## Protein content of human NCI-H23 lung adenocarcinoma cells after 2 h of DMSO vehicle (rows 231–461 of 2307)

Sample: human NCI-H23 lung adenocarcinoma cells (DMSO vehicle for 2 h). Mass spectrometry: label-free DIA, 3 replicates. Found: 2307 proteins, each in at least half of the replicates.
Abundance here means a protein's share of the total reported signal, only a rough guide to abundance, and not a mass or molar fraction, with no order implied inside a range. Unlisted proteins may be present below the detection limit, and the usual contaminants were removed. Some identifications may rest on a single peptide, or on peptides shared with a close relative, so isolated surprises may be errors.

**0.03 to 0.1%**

| Gene | Protein |
| --- | --- |
| ACOT7 | Cytosolic acyl coenzyme A thioester hydrolase |
| ACTR3 | Actin-related protein 3 |
| AHNAK | Neuroblast differentiation-associated protein AHNAK |
| AHSA1 | Activator of 90 kDa heat shock protein ATPase homolog 1 |
| AIP | AH receptor-interacting protein |
| AKAP12 | A-kinase anchor protein 12 |
| AKR1B1 | Aldo-keto reductase family 1 member B1 |
| ANP32B | Acidic leucine-rich nuclear phosphoprotein 32 family member B |
| ANXA7 | Annexin A7 |
| ARF3/ARF1 | ADP-ribosylation factor 3 |
| ARF4 | ADP-ribosylation factor 4 |
| ARGLU1 | Arginine and glutamate-rich protein 1 |
| ARPC4 | Actin-related protein 2/3 complex subunit 4 |
| ARPC5 | Actin-related protein 2/3 complex subunit 5 |
| ARPC5L | Actin-related protein 2/3 complex subunit 5-like protein |
| ATAD3A/ATAD3B | ATPase family AAA domain-containing protein 3A |
| ATP1B3 | Sodium/potassium-transporting ATPase subunit beta-3 |
| ATP5F1D | ATP synthase F(1) complex subunit delta, mitochondrial |
| ATP5MG | ATP synthase F(0) complex subunit g, mitochondrial |
| BASP1 | Brain acid soluble protein 1 |
| BSG | Basigin |
| C1QBP | Complement component 1 Q subcomponent-binding protein, mitochondrial |
| CALR | Calreticulin |
| CAMSAP3 | Calmodulin-regulated spectrin-associated protein 3 |
| CAND1 | Cullin-associated NEDD8-dissociated protein 1 |
| CANX | Calnexin |
| CBR1 | Carbonyl reductase [NADPH] 1 |
| CCT5 | T-complex protein 1 subunit epsilon |
| CCT6A | T-complex protein 1 subunit zeta |
| CDC37 | Hsp90 co-chaperone Cdc37 |
| CLTA | Clathrin light chain A |
| CNDP2 | Cytosolic non-specific dipeptidase |
| CNN2 | Calponin-2 |
| CNTNAP4 | Contactin-associated protein-like 4 |
| COTL1 | Coactosin-like protein |
| CSDE1 | Cold shock domain-containing protein E1 |
| CTPS2/CTPS1 | CTP synthase 2 |
| CTTN | Src substrate cortactin |
| CYCS | Cytochrome c |
| DDOST | Dolichyl-diphosphooligosaccharide--protein glycosyltransferase 48 kDa subunit |
| DDTL/DDT | D-dopachrome decarboxylase-like protein |
| DDX1 | ATP-dependent RNA helicase DDX1 |
| DDX21 | Nucleolar RNA helicase 2 |
| DDX4/DDX3Y/DDX3X | Probable ATP-dependent RNA helicase DDX4 |
| DPYSL2 | Dihydropyrimidinase-related protein 2 |
| DTYMK | Thymidylate kinase |
| DUT | Deoxyuridine 5'-triphosphate nucleotidohydrolase, mitochondrial |
| EBNA1BP2 | Probable rRNA-processing protein EBP2 |
| EIF2S1 | Eukaryotic translation initiation factor 2 subunit 1 |
| EIF2S3 | Eukaryotic translation initiation factor 2 subunit 3 |
| EIF3A | Eukaryotic translation initiation factor 3 subunit A |
| EIF3B | Eukaryotic translation initiation factor 3 subunit B |
| EIF3CL/EIF3C | Eukaryotic translation initiation factor 3 subunit C-like protein |
| EIF3E | Eukaryotic translation initiation factor 3 subunit E |
| EIF3F | Eukaryotic translation initiation factor 3 subunit F |
| EIF3G | Eukaryotic translation initiation factor 3 subunit G |
| EIF3H | Eukaryotic translation initiation factor 3 subunit H |
| EIF4A2 | Eukaryotic initiation factor 4A-II |
| ELAVL1 | ELAV-like protein 1 |
| EMG1 | Ribosomal RNA small subunit methyltransferase NEP1 |
| EML4 | Echinoderm microtubule-associated protein-like 4 |
| EML6 | Echinoderm microtubule-associated protein-like 6 |
| EPRS1 | Bifunctional glutamate/proline--tRNA ligase |
| ETF1 | Eukaryotic peptide chain release factor subunit 1 |
| FASN | Fatty acid synthase |
| FDPS | Farnesyl pyrophosphate synthase |
| FUS | RNA-binding protein FUS |
| G3BP1 | Ras GTPase-activating protein-binding protein 1 |
| GANAB | Neutral alpha-glucosidase AB |
| GDI2 | Rab GDP dissociation inhibitor beta |
| GET3 | ATPase GET3 |
| GMPS | GMP synthase [glutamine-hydrolyzing] |
| GNB1/GNB2/GNB3 | Guanine nucleotide-binding protein G(I)/G(S)/G(T) subunit beta-1 |
| GSTO1 | Glutathione S-transferase omega-1 |
| HINT1 | Adenosine 5'-monophosphoramidase HINT1 |
| HNRNPAB | Heterogeneous nuclear ribonucleoprotein A/B |
| HNRNPH3 | Heterogeneous nuclear ribonucleoprotein H3 |
| HSD17B10 | 3-hydroxyacyl-CoA dehydrogenase type-2 |
| HSPH1 | Heat shock protein 105 kDa |
| HYOU1 | Hypoxia up-regulated protein 1 |
| IGF2BP1 | Insulin-like growth factor 2 mRNA-binding protein 1 |
| ILF2 | Interleukin enhancer-binding factor 2 |
| ILF3/STRBP | Interleukin enhancer-binding factor 3 |
| IPO4 | Importin-4 |
| IPO7 | Importin-7 |
| JPT1 | Jupiter microtubule associated homolog 1 |
| KHDRBS1/KHDRBS2 | KH domain-containing, RNA-binding, signal transduction-associated protein 1 |
| LRRC59 | Leucine-rich repeat-containing protein 59 |
| MAGEC1/MAGEB3/MAGEA4/… | Melanoma-associated antigen C1 |
| MARS1 | Methionine--tRNA ligase, cytoplasmic |
| MAT2B | Methionine adenosyltransferase 2 subunit beta |
| MATR3 | Matrin-3 |
| MCM2 | DNA replication licensing factor MCM2 |
| MCM3 | DNA replication licensing factor MCM3 |
| MCM4 | DNA replication licensing factor MCM4 |
| MCM5 | DNA replication licensing factor MCM5 |
| MCM6 | DNA replication licensing factor MCM6 |
| MT-CO2 | Cytochrome c oxidase subunit 2 |
| MYBBP1A | Myb-binding protein 1A |
| MYL12B/MYL12A/MYL9 | Myosin regulatory light chain 12B |
| NASP | Nuclear autoantigenic sperm protein |
| NEDD8 | Ubiquitin-like protein NEDD8 |
| NMES1 | Normal mucosa of esophagus-specific gene 1 protein |
| NOP2 | 28S rRNA (cytosine(4447)-C(5))-methyltransferase |
| NQO1 | NAD(P)H dehydrogenase [quinone] 1 |
| NSFL1C | NSFL1 cofactor p47 |
| NSUN2 | RNA cytosine C(5)-methyltransferase NSUN2 |
| NUTF2 | Nuclear transport factor 2 |
| OLA1 | Obg-like ATPase 1 |
| OTUB1 | Ubiquitin thioesterase OTUB1 |
| PABPC4 | Polyadenylate-binding protein 4 |
| PABPN1/PABPN1L | Polyadenylate-binding protein 2 |
| PAFAH1B3 | Platelet-activating factor acetylhydrolase IB subunit alpha1 |
| PARP1 | Poly [ADP-ribose] polymerase 1 |
| PCMT1 | Protein-L-isoaspartate(D-aspartate) O-methyltransferase |
| PCNA | Proliferating cell nuclear antigen |
| PDIA3 | Protein disulfide-isomerase A3 |
| PDIA4 | Protein disulfide-isomerase A4 |
| PES1 | Pescadillo homolog |
| PFDN2 | Prefoldin subunit 2 |
| PFDN5 | Prefoldin subunit 5 |
| PFKP | ATP-dependent 6-phosphofructokinase, platelet type |
| PLEC | Plectin |
| PLS3 | Plastin-3 |
| PRDX3 | Thioredoxin-dependent peroxide reductase, mitochondrial |
| PRDX5 | Peroxiredoxin-5, mitochondrial |
| PRKDC | DNA-dependent protein kinase catalytic subunit |
| PRPF19 | Pre-mRNA-processing factor 19 |
| PSMA1 | Proteasome subunit alpha type-1 |
| PSMA3 | Proteasome subunit alpha type-3 |
| PSMA5 | Proteasome subunit alpha type-5 |
| PSMA6 | Proteasome subunit alpha type-6 |
| PSMA7 | Proteasome subunit alpha type-7 |
| PSMB6 | Proteasome subunit beta type-6 |
| PSMC3 | 26S proteasome regulatory subunit 6A |
| PSMC4 | 26S proteasome regulatory subunit 6B |
| PSMC5 | 26S proteasome regulatory subunit 8 |
| PSMC6 | 26S proteasome regulatory subunit 10B |
| PSMD8 | 26S proteasome non-ATPase regulatory subunit 8 |
| PSME1 | Proteasome activator complex subunit 1 |
| PSME3 | Proteasome activator complex subunit 3 |
| PTBP1 | Polypyrimidine tract-binding protein 1 |
| PUF60 | Poly(U)-binding-splicing factor PUF60 |
| PYGM/PYGL/PYGB | Glycogen phosphorylase, muscle form |
| RAB7A | Ras-related protein Rab-7a |
| RAC1/RAC2/RAC3 | Ras-related C3 botulinum toxin substrate 1 |
| RAD23A/RAD23B | UV excision repair protein RAD23 homolog A |
| RALYL | RNA-binding Raly-like protein |
| RARS1 | Arginine--tRNA ligase, cytoplasmic |
| RBM39 | RNA-binding protein 39 |
| RBM4/RBM4B | RNA-binding protein 4 |
| RBMX | RNA-binding motif protein, X chromosome |
| RCC1 | Regulator of chromosome condensation |
| RCC2 | Protein RCC2 |
| RNH1 | Ribonuclease inhibitor |
| RPL13AP3/RPL13A | Putative ribosomal protein uL13-like |
| RPL17 | Large ribosomal subunit protein uL22 |
| RPL21 | Large ribosomal subunit protein eL21 |
| RPL23 | Large ribosomal subunit protein uL14 |
| RPL26L1/RPL26 | Ribosomal protein uL24-like |
| RPL3/RPL3L | Large ribosomal subunit protein uL3 |
| RPL35A | Large ribosomal subunit protein eL33 |
| RPL37AP8/RPL37A | Putative ribosomal protein eL43-like |
| RPL5 | Large ribosomal subunit protein uL18 |
| RPLP0 | Large ribosomal subunit protein uL10 |
| RPLP1 | Large ribosomal subunit protein P1 |
| RPS15A | Small ribosomal subunit protein uS8 |
| RPS19 | Small ribosomal subunit protein eS19 |
| RPS28 | Small ribosomal subunit protein eS28 |
| RRM2 | Ribonucleoside-diphosphate reductase subunit M2 |
| RSL1D1 | Ribosomal L1 domain-containing protein 1 |
| RUVBL1 | RuvB-like 1 |
| S100A10 | Protein S100-A10 |
| SAP18 | Histone deacetylase complex subunit SAP18 |
| SARNP | SAP domain-containing ribonucleoprotein |
| SARS1 | Serine--tRNA ligase, cytoplasmic |
| SET/SETSIP | Protein SET |
| SF3A1 | Splicing factor 3A subunit 1 |
| SF3B3 | Splicing factor 3B subunit 3 |
| SH3GL1 | Endophilin-A2 |
| SHMT2 | Serine hydroxymethyltransferase, mitochondrial |
| SLC25A3 | Solute carrier family 25 member 3 |
| SND1 | Staphylococcal nuclease domain-containing protein 1 |
| SNRNP70 | U1 small nuclear ribonucleoprotein 70 kDa |
| SNRPD3 | Small nuclear ribonucleoprotein Sm D3 |
| SNRPN/SNRPB | Small nuclear ribonucleoprotein-associated protein N |
| SRM | Spermidine synthase |
| SRRM2 | Serine/arginine repetitive matrix protein 2 |
| SRSF3 | Serine/arginine-rich splicing factor 3 |
| SRSF7 | Serine/arginine-rich splicing factor 7 |
| SRSF8/SRSF2 | Serine/arginine-rich splicing factor 8 |
| SSB | Lupus La protein |
| SSBP1 | Single-stranded DNA-binding protein, mitochondrial |
| SSRP1 | FACT complex subunit SSRP1 |
| STMN2 | Stathmin-2 |
| STRAP | Serine-threonine kinase receptor-associated protein |
| SUMO1P1/SUMO1 | Small ubiquitin-related modifier 5 |
| SUPT16H | FACT complex subunit SPT16 |
| TALDO1 | Transaldolase |
| TCP1 | T-complex protein 1 subunit alpha |
| TIMM13 | Mitochondrial import inner membrane translocase subunit Tim13 |
| TLN1 | Talin-1 |
| TMPO | Lamina-associated polypeptide 2, isoforms beta/gamma |
| TMSB4X | Thymosin beta-4 |
| TNPO1 | Transportin-1 |
| TPD52L2 | Tumor protein D54 |
| TPT1 | TPT1-like protein |
| TRAP1 | Heat shock protein 75 kDa, mitochondrial |
| TRMT112 | Multifunctional methyltransferase subunit TRM112-like protein |
| TUFM | Elongation factor Tu, mitochondrial |
| TXN | Thioredoxin |
| TXNL1 | Thioredoxin-like protein 1 |
| TXNRD1 | Thioredoxin reductase 1, cytoplasmic |
| UAP1/UAP1L1 | UDP-N-acetylhexosamine pyrophosphorylase |
| UBA1 | Ubiquitin-like modifier-activating enzyme 1 |
| UBE2M | NEDD8-conjugating enzyme Ubc12 |
| UBE2V1 | Ubiquitin-conjugating enzyme E2 variant 1 |
| USP14 | Ubiquitin carboxyl-terminal hydrolase 14 |
| USP5 | Ubiquitin carboxyl-terminal hydrolase 5 |
| VARS1 | Valine--tRNA ligase |
| VCL | Vinculin |
| VDAC1 | Non-selective voltage-gated ion channel VDAC1 |
| VDAC2 | Non-selective voltage-gated ion channel VDAC2 |
| VMA21 | Vacuolar ATPase assembly integral membrane protein VMA21 |
| WDR77 | Methylosome protein WDR77 |
| XPO1 | Exportin-1 |
| XRCC5 | X-ray repair cross-complementing protein 5 |
| YARS1 | Tyrosine--tRNA ligase, cytoplasmic |
| YWHAB | 14-3-3 protein beta/alpha |
| YWHAG | 14-3-3 protein gamma |
| ZYX | Zyxin |